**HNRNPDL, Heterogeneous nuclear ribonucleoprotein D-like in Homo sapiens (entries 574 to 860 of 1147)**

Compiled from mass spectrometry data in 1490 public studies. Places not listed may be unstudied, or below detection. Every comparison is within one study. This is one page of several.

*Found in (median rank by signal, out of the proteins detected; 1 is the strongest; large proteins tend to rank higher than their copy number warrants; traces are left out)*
- colorectal adenoma	#830 of 5200 (2 studies, 520 to 1100)
- patient-derived tumoroids	#940 of 6600 (1 study)
- cancer-associated fibroblasts	#950 of 6700 (2 studies, 460 to 1400)
- retinal pigment epithelium	#980 of 7100 (1 study)
- CD8+ T cell clones	#620 of 2800 (1 study)
- LS174T cells	#800 of 4700 (2 studies, 800 to 810)
- limbal epithelial stem cells	#750 of 4100 (1 study)
- U251 cells	#860 of 5400 (3 studies, 500 to 1100)
- esophageal epithelium	#580 of 2500 (1 study)
- Capan-2 cells	#580 of 2400 (3 studies, 550 to 610)
- placental villi (Homo sapiens with Zika virus)	#660 of 3200 (1 study)
- valve interstitial cells	#1000 of 7600 (1 study)
- NT2-D1 cells	#820 of 4800 (1 study)
- lung microvascular endothelial cells	#800 of 4600 (1 study)
- placental villi	#670 of 3200 (1 study)
- SU-DIPGXIII cells	#600 of 2600 (1 study)
- placenta	#540 of 2100 (2 studies, 260 to 820)
- myotubes	#720 of 3700 (2 studies, 590 to 840)
- tumor interstitial fluid	#560 of 2200 (1 study)
- gingiva	#450 of 1400 (1 study)
- vertebra	#900 of 5700 (1 study)
- podocytes	#640 of 2900 (1 study)
- thyroid	#520 of 1900 (3 studies, 470 to 840)
- SUIT-2 cells	#570 of 2300 (2 studies, 540 to 600)
- H1688 cells	#560 of 2200 (1 study)
- Caki-1 cells	#560 of 2200 (3 studies, 420 to 620)
- A549-hACE2 cells (Homo sapiens with Severe acute respiratory syndrome coronavirus 2)	#990 of 6700 (1 study)
- UPMM3 cells	#680 of 3200 (1 study)
- osteosarcoma cells	#1000 of 7100 (1 study)
- JeKo-1 cells	#900 of 5500 (1 study)
- A549-hACE2 cells	#1000 of 6700 (1 study)
- cardiac microtissue	#710 of 3300 (1 study)
- lung airway cells	#480 of 1500 (1 study)
- microglia	#1100 of 7200 (1 study)
- medulla oblongata	#680 of 2900 (1 study)
- iPSC-derived microglia	#870 of 4800 (4 studies, 580 to 1600)
- cerebellum	#770 of 3700 (4 studies, 350 to 1400)
- C-28/I2 cells	#780 of 3800 (1 study)
- PL45 cells	#630 of 2500 (1 study)
- urothelial cells	#1100 of 7500 (1 study)
- cytotrophoblast progenitor cells	#690 of 2900 (1 study)
- dental pulp stem cells	#840 of 4400 (1 study)
- SK-HEP-1 cells	#770 of 3600 (1 study)
- white matter	#640 of 2500 (4 studies, 530 to 1400)
- chronic lymphocytic leukemia cells	#790 of 3800 (3 studies, 290 to 1500)
- CD8+ T cells	#620 of 2400 (4 studies, 100 to 890)
- thyroid gland	#810 of 4000 (3 studies, 400 to 1600)
- urothelial cells (Homo sapiens with BK polyomavirus)	#1100 of 7500 (1 study)
- lung	#750 of 3400 (9 studies, middle half 620 to 1000)
- HPDE cells	#650 of 2500 (1 study)
- coronary artery smooth muscle cells	#780 of 3600 (2 studies, 730 to 830)
- glomeruli	#800 of 3800 (2 studies, 610 to 1000)
- A673 cells	#1000 of 5900 (2 studies, 680 to 1300)
- HBEC3-KT cells	#890 of 4600 (1 study)
- intermediate monocytes	#840 of 4100 (1 study)
- internal thoracic artery endothelial cells	#720 of 3000 (1 study)
- osteoblasts	#1100 of 7100 (1 study)
- skeletal muscle fibers	#560 of 1800 (5 studies, 240 to 990)
- epidermal keratinocytes	#720 of 2900 (3 studies, 520 to 730)
- MRC-5 cells	#910 of 4700 (2 studies, 300 to 1500)
- aortic smooth muscle cells	#960 of 5300 (1 study)
- olfactory mucosa	#770 of 3300 (1 study)
- T24 cells	#730 of 3000 (3 studies, 260 to 890)
- foreskin fibroblasts	#730 of 3000 (3 studies, 640 to 1600)
- naive pluripotent stem cells	#880 of 4300 (1 study)
- kidney tubules	#940 of 5000 (1 study)
- UPMD2 cells	#760 of 3200 (1 study)
- cardiac fibroblasts	#760 of 3200 (2 studies, 730 to 790)
- OECM-1 cells	#1100 of 6700 (1 study)
- HPAF-II cells	#840 of 3800 (2 studies, 760 to 910)
- gingival crevicular fluid (Homo sapiens with microbial community)	#670 of 2500 (1 study)
- Caki-2 cells	#620 of 2100 (2 studies, 560 to 680)
- melanoma	#1200 of 7300 (3 studies, 560 to 2000)
- cerebral cortex	#920 of 4600 (6 studies, 440 to 1600)
- differentiated neural progenitor cells	#1100 of 5900 (1 study)
- epidermis	#650 of 2200 (2 studies, 350 to 950)
- jejunal enterocytes	#1100 of 6200 (1 study)
- keratinocytes	#890 of 4100 (6 studies, 430 to 1200)
- CD4+ CAR-T cells	#1000 of 5100 (1 study)
- medial ganglionic eminence	#390 of 760 (1 study)
- meningioma	#460 of 1100 (1 study)
- NCI-H838 cells	#790 of 3100 (1 study)
- rectal cancer	#900 of 4000 (1 study)
- Hs 766T cells	#700 of 2400 (2 studies, 580 to 810)
- honeycomb cyst airway	#840 of 3500 (1 study)
- UMRC-2 cells	#710 of 2400 (1 study)
- brain	#1000 of 4900 (4 studies, 740 to 1700)
- ACH-3P cells	#730 of 2600 (1 study)
- LS180 cells	#1500 of 11000 (1 study)
- paraganglioma	#850 of 3500 (1 study)
- bone marrow leukemic blasts	#670 of 2200 (1 study)
- SCC61 cells	#830 of 3300 (1 study)
- monocyte-derived macrophages	#950 of 4300 (9 studies, middle half 480 to 1300)
- colorectal tumor	#920 of 4000 (5 studies, 330 to 1300)
- SNU-423 cells	#1200 of 6600 (1 study)
- OCI-Ly1 cells	#1300 of 7900 (1 study)
- SUIT-2.028 cells	#610 of 1700 (1 study)
- inner foreskin	#350 of 580 (1 study)
- adipose tissue mast cells	#800 of 3000 (1 study)
- RT-112 cells	#740 of 2600 (2 studies, 500 to 990)
- bone marrow mesenchymal stem cells	#1100 of 5500 (2 studies, 890 to 1300)
- ovarian clear cell carcinoma cells	#1100 of 6100 (1 study)
- pancreas	#880 of 3600 (6 studies, 370 to 1300)
- temporal lobe	#900 of 3800 (1 study)
- breast	#960 of 4200 (4 studies, 610 to 3200)
- temporal cortex	#1000 of 4800 (2 studies, 440 to 1600)
- pancreatic stroma	#1100 of 5300 (1 study)
- Huh-7 Lunet cells	#770 of 2700 (1 study)
- KM12L4a cells	#1100 of 5600 (1 study)
- outer foreskin	#370 of 600 (1 study)
- trophectoderm stem cells	#820 of 3000 (1 study)
- H460 cells	#1000 of 4800 (2 studies, 400 to 1700)
- CFPAC-1 cells	#700 of 2200 (2 studies, 620 to 780)
- menstrual blood-derived mesenchymal stem cells	#540 of 1300 (1 study)
- skin mast cells	#820 of 2900 (1 study)
- synovial membrane	#1300 of 7000 (1 study)
- parietal cortex	#930 of 3700 (1 study)
- ascending colon	#730 of 2300 (1 study)
- subcutaneous adipose tissue	#960 of 3900 (3 studies, 650 to 1100)
- PNT1A cells	#1100 of 5300 (1 study)
- colon goblet cells	#1300 of 6800 (1 study)
- UM-UC-3 cells	#990 of 4100 (2 studies, 960 to 1000)
- skeletal muscle	#740 of 2300 (14 studies, middle half 610 to 1100)
- kidney	#820 of 2700 (8 studies, middle half 680 to 1000)
- WI-38 cells	#780 of 2500 (1 study)
- sensorimotor cortex	#890 of 3200 (1 study)
- iPSC-derived neural stem cells	#610 of 1500 (1 study)
- air-liquid interface bronchial epithelial cultures (Homo sapiens with Rhinovirus C)	#690 of 1900 (1 study)
- prefrontal cortex	#1500 of 8500 (1 study)
- colon	#1000 of 4300 (8 studies, middle half 860 to 1400)
- acute myeloid leukemia cells	#1000 of 4300 (1 study)
- coronary artery endothelial cells	#880 of 3100 (3 studies, 730 to 940)
- lymph node	#720 of 2000 (1 study)
- middle temporal gyrus	#910 of 3200 (1 study)
- hippocampus	#1000 of 4100 (4 studies, 570 to 2400)
- pelvis	#1200 of 5400 (1 study)
- cervical squamous cell carcinoma cells	#1300 of 6300 (1 study)
- BJ fibroblasts	#810 of 2500 (1 study)
- bronchial epithelial cells	#1100 of 4600 (2 studies, 740 to 1500)
- organotypic epidermis	#1300 of 6700 (1 study)
- MCF7-TR cells	#920 of 3100 (1 study)
- nasal mucosa	#1100 of 4000 (1 study)
- olfactory bulb	#870 of 2700 (1 study)
- mitral valve	#910 of 3000 (1 study)
- dental pulp	#490 of 870 (1 study)
- skin organoid epidermis	#1400 of 7100 (1 study)
- stem cell-derived cardiomyocyte aggregates	#1100 of 4000 (1 study)
- low-density neutrophils	#970 of 3200 (1 study)
- liver	#1200 of 4700 (21 studies, middle half 860 to 1500)
- lymphoblastoid cells	#1000 of 3600 (2 studies, 550 to 1500)
- iPSC-derived retinal pigment epithelium	#1500 of 7600 (1 study)
- bone marrow plasma cells	#1200 of 4900 (2 studies, 440 to 2000)
- HFF-1 cells (Homo sapiens with Monkeypox virus)	#960 of 3000 (1 study)
- iPSC-derived neural stem cells (Homo sapiens with Dengue virus)	#670 of 1500 (1 study)
- entorhinal cortex	#1200 of 4800 (1 study)
- pancreatic ductal adenocarcinoma cells	#670 of 1400 (1 study)
- prostate tumor xenograft	#680 of 1500 (1 study)
- Tig120 fibroblasts	#1000 of 3500 (1 study)
- pancreatic tumor stroma	#770 of 1900 (1 study)
- heart left ventricle	#1500 of 6800 (2 studies, 1300 to 1600)
- MRC-5 cells (Homo sapiens with Simian adenovirus Y25 with Severe acute respiratory syndrome coronavirus 2)	#1400 of 5900 (1 study)
- skin fibroblasts	#1200 of 4300 (8 studies, middle half 610 to 1700)
- MDA-MB-415 cells	#1100 of 4000 (1 study)
- myoblasts	#1100 of 3400 (1 study)
- SW1463 cells	#1700 of 8600 (1 study)
- left ventricle	#1300 of 5000 (3 studies, 1200 to 1400)
- breast lobules	#550 of 900 (1 study)
- fibroblastic foci	#820 of 2000 (2 studies, 820 to 830)
- UPMM2 cells	#1000 of 3000 (1 study)
- brown adipocytes	#1000 of 3100 (1 study)
- HFE cells	#770 of 1700 (1 study)
- intestinal organoid monolayers (Homo sapiens with microbial community)	#1500 of 6300 (1 study)
- soleus muscle	#1300 of 4700 (2 studies, 1100 to 1500)
- right atrium	#1400 of 5200 (2 studies, 1300 to 1500)
- esophagus	#1000 of 2800 (4 studies, 590 to 1500)
- myoblasts (Homo sapiens with Zika virus)	#1100 of 3300 (1 study)
- iPSC-derived neural stem cells (Homo sapiens with Zika virus)	#740 of 1500 (1 study)
- cerebellar cortex	#740 of 1500 (1 study)
- HMEC-1 cells	#1100 of 3300 (1 study)
- skin	#1000 of 2900 (11 studies, middle half 810 to 1200)
- blood neutrophils	#1200 of 4000 (7 studies, 250 to 2200)
- urothelial tumoroids	#1200 of 3800 (1 study)
- left atrium	#1400 of 5300 (1 study)
- appendix	#880 of 2000 (1 study)
- embryo	#680 of 1200 (1 study)
- NUGC cells	#940 of 2200 (1 study)
- perirhinal cortex	#1400 of 4900 (1 study)
- interventricular septum	#1500 of 5400 (1 study)
- SCC13 cells	#1300 of 4400 (1 study)
- gingival fibroblasts (Homo sapiens with Human alphaherpesvirus 1)	#1500 of 5200 (1 study)
- cerebellar white matter	#610 of 890 (1 study)
- upper respiratory tract swabs (Homo sapiens with Severe acute respiratory syndrome coronavirus 2)	#710 of 1200 (1 study)
- small airway	#1000 of 2600 (1 study)
- endometrial stromal cells	#730 of 1300 (1 study)
- lung alveoli	#850 of 1700 (1 study)
- skeletal muscle myotubes	#1200 of 3400 (2 studies, 1000 to 1400)
- metastatic tumor	#940 of 2100 (1 study)
- tubulointerstitium	#760 of 1300 (1 study)
- MKN cells	#1000 of 2200 (1 study)
- duodenum	#820 of 1500 (1 study)
- iris	#1100 of 2800 (1 study)
- H4 neuroglioma cells	#1300 of 3500 (1 study)
- bronchial epithelial cells (Homo sapiens with Severe acute respiratory syndrome coronavirus 2)	#1600 of 5400 (1 study)
- bladder cancer cell lines	#1500 of 4900 (1 study)
- induced hepatocytes	#1700 of 5900 (1 study)
- intracellular in epithelial cells (Pseudomonas aeruginosa with Homo sapiens)	#1400 of 4200 (1 study)
- NCI-H929 cells	#2000 of 8500 (1 study)
- SaOS-2 cells	#1600 of 5400 (2 studies, 1500 to 1700)
- ileum	#1300 of 3500 (1 study)
- NCI-H292 cells	#1000 of 2000 (1 study)
- hepatocyte spheroids	#1300 of 3200 (3 studies, 900 to 1300)
- kidney cortex	#1500 of 4600 (2 studies, 1400 to 1600)
- C3A cells	#1300 of 3400 (1 study)
- skull	#1400 of 4200 (2 studies, 980 to 1900)
- bronchial epithelial cells (Homo sapiens with Severe acute respiratory syndrome-related coronavirus)	#1600 of 5400 (1 study)
- adipocytes	#1400 of 3700 (2 studies, 1300 to 1400)
- skin-derived mast cells	#1500 of 4100 (1 study)
- tear fluid	#1300 of 3000 (5 studies, 1100 to 1800)
- glomerulus	#990 of 1900 (3 studies, 930 to 2600)
- heart	#1200 of 2800 (5 studies, 1000 to 1500)
- cultured breast cell line	#1900 of 6900 (1 study)
- epithelium overlying fibroblastic foci	#1200 of 2500 (1 study)
- premotor cortex	#1400 of 3700 (1 study)
- oral squamous cell carcinoma tissue	#970 of 1700 (1 study)
- urothelial tumor cells	#1400 of 3700 (1 study)
- liver spheroids	#1800 of 5900 (1 study)
- carotid atherosclerotic plaque	#1300 of 3000 (2 studies, 670 to 2000)
- myospheres	#1200 of 2500 (1 study)
- carotid artery	#1100 of 2200 (1 study)
- low-grade serous ovarian cancer cells	#1400 of 3400 (1 study)
- VL-17A cells	#2000 of 6100 (1 study)
- hepatocytes	#1500 of 3500 (7 studies, 1200 to 2100)
- mature scar	#960 of 1400 (1 study)
- monocytes (Homo sapiens with Zika virus)	#1400 of 2800 (1 study)
- sonicate fluid	#1400 of 2700 (1 study)
- monocyte-derived dendritic cells	#1200 of 2100 (1 study)
- HCC1937 cells	#1700 of 4100 (1 study)
- colon mucosa	#1600 of 3700 (4 studies, 1200 to 1900)
- exocrine pancreas parenchyma	#1300 of 2500 (1 study)
- hTERT-BJ-5ta fibroblasts	#1300 of 2300 (1 study)
- meninges	#1500 of 3100 (1 study)
- amnion	#1300 of 2100 (1 study)
- type 1 skeletal muscle fibers	#1200 of 1900 (1 study)
- cultured adipocytes	#2100 of 6000 (1 study)
- LX-2 cells	#2400 of 7300 (2 studies, 770 to 4000)
- visceral adipose tissue	#1300 of 2000 (2 studies, 930 to 1600)
- type 2 skeletal muscle fibers	#1200 of 1900 (1 study)
- myocardium	#1500 of 2800 (1 study)
- uterine fluid	#1400 of 2400 (1 study)
- adrenal medulla	#1400 of 2400 (1 study)
- CHP-212 cells	#1300 of 1900 (1 study)
- HFF cells infected with parasites (Toxoplasma gondii with Homo sapiens)	#1900 of 4000 (1 study)
- skull bone marrow	#2000 of 4300 (1 study)
- epithelial cells	#1600 of 2900 (1 study)
- brainstem	#1900 of 4000 (1 study)
- HCCLM3 cells	#2300 of 5800 (1 study)
- HepaRG cells	#1500 of 2200 (1 study)
- substantia nigra	#2200 of 5000 (2 studies, 1700 to 2700)
- AML blasts	#2400 of 5800 (2 studies, 430 to 4300)
- CA1 region of hippocampus	#2300 of 5300 (1 study)
- muscle-tendon tissue	#1800 of 3000 (1 study)
- macrophages	#2100 of 3600 (2 studies, 1900 to 2200)
- blood platelets	#2200 of 4100 (1 study)
- stratum corneum	#2000 of 3500 (1 study)
- neutrophils	#2000 of 3200 (3 studies, 1800 to 2500)
- pelvis bone marrow	#2700 of 5500 (1 study)
- colon submucosa/wall	#2000 of 3000 (1 study)
- platelets	#2200 of 3500 (3 studies, 1900 to 2400)
- 2-cell embryo	#3100 of 6100 (1 study)
- placenta barrier model	#3500 of 7000 (1 study)
- temporal artery	#2800 of 4200 (1 study)
- vertebra bone marrow	#3300 of 5400 (1 study)
- sperm	#3600 of 6300 (2 studies, 2200 to 5000)
- bronchoalveolar lavage fluid	#3100 of 4600 (1 study)

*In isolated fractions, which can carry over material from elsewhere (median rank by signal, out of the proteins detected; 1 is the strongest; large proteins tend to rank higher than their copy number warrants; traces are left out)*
- HEK293F cells, nucleus	#20 of 5100 (1 study)
- U2OS cells, chromatin	#39 of 4400 (2 studies, 36 to 42)
- RPE1 cells, chromatin	#58 of 4600 (1 study)
- U2OS cells, nucleus	#42 of 2300 (2 studies, 24 to 59)
- HEK293 cells, chromatin	#58 of 4500 (1 study)
- HAP1 cells, nucleus	#52 of 2400 (1 study)
- HEK293 cells, Sarkosyl-soluble fraction	#63 of 3300 (1 study)
- foreskin fibroblasts, nucleus	#88 of 4500 (1 study)
- HEK293 cells, nucleoplasm	#84 of 3700 (2 studies, 40 to 130)
- fibroblasts, nucleus (Homo sapiens with Murine respirovirus)	#140 of 6600 (1 study)
- fibroblasts, nucleus	#140 of 6600 (1 study)
- HCT116 cells, nucleoli	#57 of 970 (1 study)
- RPE1 cells, DNA-protein cross-links	#88 of 2200 (1 study)